== Metabolites identified by LC-MS/MS spectral matching in pooled cassava (Manihot esculenta) tissues ==

Extracts from several cassava tissues were combined to build a reference spectral library. Compounds were named by matching their fragmentation spectra against public libraries. Cassava is a starchy root crop, and its roots are known for cyanogenic glycosides and for coumarins that build up as harvested roots deteriorate.

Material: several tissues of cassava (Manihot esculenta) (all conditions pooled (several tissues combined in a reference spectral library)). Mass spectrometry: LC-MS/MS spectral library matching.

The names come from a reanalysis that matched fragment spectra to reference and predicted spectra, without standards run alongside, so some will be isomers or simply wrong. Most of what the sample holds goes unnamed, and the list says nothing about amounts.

2-Isopropylmalic acid
3'-AMP
3,4,5-Trimethoxyphenol
4-Oxododecanedioic acid
5'-Methylthioadenosine
Arginine
Asp-Phe
Citric acid
Cleomiscosin A
Dihydrokaempferol
Epigallocatechin
Feruloyl malate
Feruloylputrescine
Glu-Val-Phe
Glutamic acid
Glutamine
Guanosine
Histidine
Histidyl-tryptophan
Isofraxidin
Jasmonic acid
Malic acid
Methionine
Mucic acid
N6-Threonylcarbamoyladenosine
Pantothenic acid
Phenylalanine
Phenylethanolamine
Phloretin
Phosphocholine
Pyridoxine
Secoisolariciresinol
Suberic acid
Tetrahydroharman-3-carboxylic acid
Thiamine
Thr-Phe
Tryptophan

Most of the matched compounds are common primary metabolites, including several amino acids, citric and malic acid, and B vitamins such as thiamine, pyridoxine and pantothenic acid. A coumarin and a coumarinolignan (isofraxidin, cleomiscosin A) and hydroxycinnamic conjugates such as feruloylputrescine and feruloyl malate reflect phenylpropanoid metabolism. The cyanogenic glycoside linamarin is not among the named compounds, which does not show it is absent; the list is far from a full account of the tissue.